# Large ribosomal subunit protein eL39 (Rpl39), Rattus norvegicus

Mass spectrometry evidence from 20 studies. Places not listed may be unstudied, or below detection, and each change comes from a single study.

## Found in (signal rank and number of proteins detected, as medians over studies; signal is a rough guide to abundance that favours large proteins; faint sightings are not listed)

  INS-1E cells | rank 400 of 10000 (1 study)
  submandibular gland | rank 340 of 4700 (1 study)
  atrial cardiomyocytes | rank 650 of 4400 (1 study)
  astrocytes | rank 600 of 3700 (1 study)
  liver | rank 690 of 4100 (5 studies, 550 to 1700)
  cardiomyocytes | rank 1400 of 4000 (1 study)
  kidney | rank 1600 of 5000 (2 studies, 960 to 2300)
  PC12 cells | rank 1000 of 1900 (1 study)
  heart | rank 2000 of 5400 (2 studies, 880 to 3000)
  spinal cord | rank 2000 of 4900 (3 studies, 1800 to 3500)
  testis | rank 1700 of 2800 (1 study)
  hippocampus | rank 5200 of 8500 (2 studies, 4900 to 5400)

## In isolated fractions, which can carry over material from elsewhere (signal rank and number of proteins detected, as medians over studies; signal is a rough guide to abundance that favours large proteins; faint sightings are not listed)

  INS-1E cells, nucleus | rank 200 of 9300 (1 study)
  INS-1E cells, membranes | rank 200 of 9300 (1 study)
  liver, microsomes | rank 220 of 5400 (1 study)
  INS-1E cells, cytoplasm | rank 520 of 6800 (1 study)

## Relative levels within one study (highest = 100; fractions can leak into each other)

  fractions of INS-1E cells: nucleus 100, membranes 49, whole 28, cytoplasm 26

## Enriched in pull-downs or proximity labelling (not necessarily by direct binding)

  pull-downs from primary rat cortical neuron cultures | Lys63-ubiquitin pull-down vs control pull-down | 13-fold (n=3)

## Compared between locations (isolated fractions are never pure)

  Rattus norvegicus brain | synaptic vesicle fraction vs synaptosome fraction | 8.2-fold higher (n=3)
  Rattus norvegicus INS-1E cells | nucleus vs total lysate | 3.4-fold higher (n=3)
  Rattus norvegicus | skeletal muscle vs liver, both fresh frozen | 5.2-fold lower (n=4)
  Rattus norvegicus | testis vs liver, both fresh frozen | 5.6-fold lower (n=4)